Protein content of undifferentiated primary rat oligodendrocyte precursor cells (1 to 284 of 3415)

Oligodendrocyte precursor cells were shaken off mixed glial cultures from neonatal rat cortex. They were then kept proliferating with the growth factors PDGF and bFGF. This sample is the starting point, taken before the switch to a differentiation medium containing thyroid hormone (T3) and CNTF. The whole cells were lysed and their proteins measured.

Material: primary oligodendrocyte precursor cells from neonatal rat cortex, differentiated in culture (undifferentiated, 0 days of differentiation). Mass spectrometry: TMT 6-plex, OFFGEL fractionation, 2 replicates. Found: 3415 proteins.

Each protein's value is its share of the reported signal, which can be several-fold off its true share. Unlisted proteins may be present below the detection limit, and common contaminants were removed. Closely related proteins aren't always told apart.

| symbol | accession | abundance (%) |
| --- | --- | --- |
| Tubb4a | B4F7C2 | 0.81 |
| Fasn | P12785 | 0.72 |
| Hspa8 | P63018 | 0.65 |
| H2bc1 | Q00715 | 0.64 |
| Tuba1a/Tuba1c/Tuba3a/… | P68370 | 0.58 |
| Hspd1 | P63039 | 0.58 |
| Eef2 | P05197 | 0.56 |
| Hsp90ab1 | P34058 | 0.52 |
| Atp5f1a | P15999 | 0.52 |
| Dync1h1 | F1LRT9 | 0.51 |
| Actg1/Actb | P63259 | 0.51 |
| Ncl | P13383 | 0.5 |
| Rps3 | P62909 | 0.49 |
| Sptan1 | Q6IRK8 | 0.41 |
| Vim | P31000 | 0.4 |
| Hspe1 | P26772 | 0.39 |
| Slc25a5 | Q09073 | 0.39 |
| Hnrnpm | Q62826 | 0.38 |
| Hnrnpa2b1 | A7VJC2 | 0.38 |
| Anxa6 | P48037 | 0.37 |
| H4c2 | P62804 | 0.36 |
| Myh9 | Q62812 | 0.36 |
| Acly | P16638 | 0.33 |
| Msn | O35763 | 0.33 |
| P4hb | P04785 | 0.32 |
| Uba1 | Q5U300 | 0.32 |
| Cct5 | Q68FQ0 | 0.32 |
| Wdr1 | Q5RKI0 | 0.32 |
| Ywhae | P62260 | 0.32 |
| Eef1a1 | P62630 | 0.31 |
| Dpysl2 | P47942 | 0.31 |
| Lmnb1 | P70615 | 0.31 |
| Eif4a1 | Q6P3V8 | 0.3 |
| Cct2 | Q5XIM9 | 0.3 |
| Atp5f1b | P10719 | 0.3 |
| Cnp | P13233 | 0.29 |
| Tln1 | G3V852 | 0.29 |
| Hsp90b1 | Q66HD0 | 0.28 |
| Rps3a | P49242 | 0.28 |
| Hk1 | P05708 | 0.27 |
| Tcp1 | P28480 | 0.27 |
| Hspa9 | P48721 | 0.27 |
| Stip1 | O35814 | 0.26 |
| Gapdh | P04797 | 0.26 |
| Gfap | P47819 | 0.26 |
| Ppia | P10111 | 0.26 |
| Rps16 | P62250 | 0.25 |
| Sptbn1 | G3V6S0 | 0.25 |
| Cct4 | Q7TPB1 | 0.25 |
| Hspa5 | P06761 | 0.25 |
| Cct8 | D4ACB8 | 0.25 |
| Cltc | P11442 | 0.25 |
| Rbmxrtl/Rbmxl1 | P84586 | 0.25 |
| Khsrp | Q99PF5 | 0.24 |
| Cs | Q8VHF5 | 0.24 |
| Mdh2 | P04636 | 0.24 |
| Vdac2 | P81155 | 0.24 |
| Taldo1 | Q9EQS0 | 0.24 |
| Rps9 | P29314 | 0.23 |
| Rab11b/Rab11a | O35509 | 0.23 |
| Cct3 | Q6P502 | 0.23 |
| Sfpq | Q4KM71 | 0.23 |
| Got2 | P00507 | 0.22 |
| Tkt | G3V826 | 0.22 |
| Pkm | P11980 | 0.22 |
| Ldha | P04642 | 0.22 |
| Hadha | Q64428 | 0.22 |
| Rpl4 | P50878 | 0.22 |
| Rab1A | Q6NYB7 | 0.22 |
| Aco2 | Q9ER34 | 0.21 |
| Snd1 | Q66X93 | 0.21 |
| Pdia3 | P11598 | 0.21 |
| Gdi2 | P50399 | 0.21 |
| Dhx9 | D4A9D6 | 0.21 |
| Vcp | P46462 | 0.21 |
| Tubb2b | Q3KRE8 | 0.21 |
| Actn4 | Q9QXQ0 | 0.21 |
| Eef1g | Q68FR6 | 0.21 |
| Hnrnpk | P61980 | 0.2 |
| Prdx1 | Q63716 | 0.2 |
| Cct7 | D4AC23 | 0.2 |
| Prdx2 | P35704 | 0.2 |
| Hnrnpab | Q9QX80 | 0.2 |
| Idh1 | P41562 | 0.2 |
| Q6S3A0 | Q6S3A0 | 0.2 |
| Pgk1 | P16617 | 0.2 |
| Rrbp1 | F1M853 | 0.2 |
| Rpl6 | P21533 | 0.2 |
| Nme2 | P19804 | 0.2 |
| Cct6a | Q3MHS9 | 0.2 |
| Ddx17 | E9PT29 | 0.2 |
| Ppp2r1a | Q5XI34 | 0.19 |
| Park7 | O88767 | 0.19 |
| Pabpc1 | Q9EPH8 | 0.19 |
| Ckb | P07335 | 0.19 |
| Ahcy | P10760 | 0.19 |
| Cfl1 | P45592 | 0.19 |
| Gpi | Q6P6V0 | 0.19 |
| Fscn1 | P85845 | 0.19 |
| Aars1 | P50475 | 0.18 |
| Asrgl1 | Q8VI04 | 0.18 |
| Hist3h3 | Q6LED0 | 0.18 |
| Rpl13 | P41123 | 0.18 |
| Hnrnpd | Q9JJ54 | 0.18 |
| Atp1a1 | P06685 | 0.18 |
| Rab10 | P35281 | 0.18 |
| Kif5b | Q2PQA9 | 0.18 |
| Rps2 | P27952 | 0.17 |
| Hspa4 | O88600 | 0.17 |
| Bcas1 | Q3ZB98 | 0.17 |
| Hnrnpu | Q6IMY8 | 0.17 |
| Cand1 | P97536 | 0.17 |
| Rpl15 | P61314 | 0.17 |
| Vcl | P85972 | 0.17 |
| Septin7 | Q9WVC0 | 0.17 |
| Plp1 | P60203 | 0.17 |
| Eif3a | Q1JU68 | 0.17 |
| Lmna | P48679 | 0.16 |
| Npepps | F1M9V7 | 0.16 |
| Dpysl3 | Q62952 | 0.16 |
| Hsp90aa1 | P82995 | 0.16 |
| Eprs1 | Q6TXE9 | 0.16 |
| Adh5 | P12711 | 0.16 |
| Dhx15 | D3ZD97 | 0.16 |
| Septin2 | Q91Y81 | 0.15 |
| Ap2a1 | D3ZUY8 | 0.15 |
| Srsf2 | Q6PDU1 | 0.15 |
| Hsd17b4 | P97852 | 0.15 |
| Slc25a4 | Q05962 | 0.15 |
| Rack1 | P63245 | 0.15 |
| Rps18 | P62271 | 0.15 |
| Rtn4 | Q9JK11 | 0.15 |
| Mdh1 | O88989 | 0.15 |
| Glud1 | P10860 | 0.15 |
| Akr1b1 | P07943 | 0.15 |
| Psma3 | P18422 | 0.15 |
| Ddx1 | Q641Y8 | 0.15 |
| Rab6a | Q9WVB1 | 0.15 |
| Etfb | Q68FU3 | 0.15 |
| Calr | P18418 | 0.14 |
| Macf1 | D3ZHV2 | 0.14 |
| Hnrnpr | Q566E4 | 0.14 |
| Pcbp2 | Q6AYU2 | 0.14 |
| Ywhaz | P63102 | 0.14 |
| Ddost | Q641Y0 | 0.14 |
| Hnrnpc | G3V9R8 | 0.14 |
| Rcc2 | F1LVV4 | 0.14 |
| Trim28 | O08629 | 0.14 |
| Slc25a3 | P16036 | 0.14 |
| Rpl10 | Q6PDV7 | 0.14 |
| Dnm2 | A0A0A0MY48 | 0.14 |
| Rps27a | P62982 | 0.14 |
| Ddx5 | Q6AYI1 | 0.14 |
| Pygb | P53534 | 0.14 |
| Rpn1 | P07153 | 0.14 |
| H1-4 | P15865 | 0.14 |
| Phb2 | Q5XIH7 | 0.14 |
| Rps4x | P62703 | 0.14 |
| Eif4g1 | D4AD15 | 0.14 |
| Got1 | P13221 | 0.13 |
| Rpl35a | P04646 | 0.13 |
| Usp5 | D3ZVQ0 | 0.13 |
| Psmd3 | Q5U2S7 | 0.13 |
| Arhgdia | Q5XI73 | 0.13 |
| Sf3b3 | E9PT66 | 0.13 |
| Ddb1 | Q9ESW0 | 0.13 |
| Atic | O35567 | 0.13 |
| Ube2n | Q9EQX9 | 0.13 |
| Gsn | Q68FP1 | 0.13 |
| Psmd1 | O88761 | 0.13 |
| Flna | C0JPT7 | 0.13 |
| Psma4 | P21670 | 0.13 |
| Coro1c | G3V624 | 0.13 |
| Tpi1 | P48500 | 0.13 |
| Rps5 | P24050 | 0.13 |
| Fubp3 | G3V829 | 0.12 |
| Nono | Q5FVM4 | 0.12 |
| Dctn2 | Q6AYH5 | 0.12 |
| Myef2 | D4AEI5 | 0.12 |
| Arf1/Arf3 | P84079 | 0.12 |
| Pdia6 | Q63081 | 0.12 |
| Psmd2 | Q4FZT9 | 0.12 |
| Rps15a | P62246 | 0.12 |
| Rpl14 | Q63507 | 0.12 |
| Eif2s1 | P68101 | 0.12 |
| Shmt2 | Q5U3Z7 | 0.12 |
| Rps19 | P17074 | 0.12 |
| Atp5f1c | P35435 | 0.12 |
| Atp6v1a | D4A133 | 0.12 |
| Rps25 | P62853 | 0.12 |
| Lap3 | Q68FS4 | 0.12 |
| Bzw1 | Q6P7P5 | 0.12 |
| Copb2 | O35142 | 0.12 |
| Rpl3 | P21531 | 0.12 |
| Rab7a | P09527 | 0.12 |
| Rpl24 | P83732 | 0.12 |
| Srsf6 | G3V6S8 | 0.11 |
| Atp6v1b2 | P62815 | 0.11 |
| Sdha | Q920L2 | 0.11 |
| Thop1 | P24155 | 0.11 |
| Hmgcs1 | P17425 | 0.11 |
| Actr3 | Q4V7C7 | 0.11 |
| Mthfd1 | P27653 | 0.11 |
| Aldoa | P05065 | 0.11 |
| Pdha1 | P26284 | 0.11 |
| Septin8 | B0BNF1 | 0.11 |
| Dpp7 | Q9EPB1 | 0.11 |
| Tpm3 | Q63610 | 0.11 |
| Vapa | Q9Z270 | 0.11 |
| Rpl18a | P62718 | 0.11 |
| Arcn1 | Q66H80 | 0.11 |
| Pgm1 | P38652 | 0.11 |
| Rab14 | P61107 | 0.11 |
| Psmd12 | Q5XIC6 | 0.11 |
| Ipo5 | D4A781 | 0.11 |
| Arpc2 | P85970 | 0.11 |
| Ddx39b | Q63413 | 0.11 |
| Arl8a | D3ZPP2 | 0.11 |
| Snrpd3 | M0R907 | 0.11 |
| Atp2a2 | P11507 | 0.11 |
| Ktn1 | D4A4Z9 | 0.11 |
| Rab2a | P05712 | 0.1 |
| Matr3 | P43244 | 0.1 |
| Ap2m1 | P84092 | 0.1 |
| Rad23b | Q4KMA2 | 0.1 |
| Gars1 | Q5I0G4 | 0.1 |
| Ndufs1 | Q66HF1 | 0.1 |
| GLTP | B0BNM9 | 0.1 |
| Ap2b1 | P62944 | 0.1 |
| Ppib | P24368 | 0.1 |
| Cox4i1 | P10888 | 0.1 |
| Sirt2 | Q5RJQ4 | 0.1 |
| Dlat | P08461 | 0.099 |
| Paics | P51583 | 0.098 |
| Dctn1 | P28023 | 0.097 |
| Tars1 | Q5XHY5 | 0.097 |
| Kars1 | Q5XIM7 | 0.097 |
| Epb41l2 | D3ZDT1 | 0.096 |
| Rps13 | P62278 | 0.096 |
| H2afx | D3ZXP3 | 0.096 |
| Cycs | P62898 | 0.095 |
| Capza2 | Q3T1K5 | 0.095 |
| Cox5a | P11240 | 0.094 |
| Vdac1 | Q9Z2L0 | 0.094 |
| Rpl26 | P12749 | 0.094 |
| Map1b | P15205 | 0.094 |
| Prpf8 | G3V6H2 | 0.093 |
| Myh10 | Q9JLT0 | 0.093 |
| Nsfl1c | O35987 | 0.093 |
| Hnrnpa0 | F1M3H8 | 0.093 |
| Nars | F1LPV0 | 0.093 |
| Pa2g4 | Q6AYD3 | 0.093 |
| Pcna | P04961 | 0.093 |
| Snrpn/Snrpb | P63164 | 0.092 |
| Rab5c | B0BNK1 | 0.092 |
| Aldh9a1 | Q9JLJ3 | 0.092 |
| Phgdh | O08651 | 0.092 |
| Idh3a | Q99NA5 | 0.091 |
| Rbbp4 | D4A250 | 0.091 |
| Arpc4 | B2RZ72 | 0.091 |
| Rps8 | P62243 | 0.091 |
| Prdx6 | O35244 | 0.091 |
| Dlst | Q01205 | 0.09 |
| Snrnp200 | F1LNJ2 | 0.09 |
| Stmn1 | P13668 | 0.09 |
| DDX3Y | W8BZ34 | 0.089 |
| Rpsa | P38983 | 0.089 |
| Rpl12 | P23358 | 0.089 |
| Ptbp1 | Q00438 | 0.089 |
| Psmc2 | Q63347 | 0.089 |
| Gpd1 | O35077 | 0.088 |
| Gdi1 | P50398 | 0.088 |
| Pdhb | P49432 | 0.088 |
| Map2 | P15146 | 0.088 |
| Npm1 | P13084 | 0.088 |
| Srsf1 | D4A9L2 | 0.087 |
| Eif5a | Q3T1J1 | 0.087 |
| Rplp0 | P19945 | 0.087 |
| Aldoc | P09117 | 0.087 |
| Psma7 | P48004 | 0.086 |
| Map1a | P34926 | 0.086 |
| Mapk1 | P63086 | 0.086 |
| Ube2v2 | Q7M767 | 0.086 |
| Dars1 | P15178 | 0.086 |

Cytoskeletal, chaperone, translation and mitochondrial ATP synthase proteins lead the list, as expected for a whole-cell extract. Fatty acid synthase and ATP-citrate synthase rank high, consistent with lipid-synthesizing glial cells. CNPase, an oligodendrocyte-lineage marker, sits alongside GFAP, which indicates that shake-off cultures carry some astrocytes.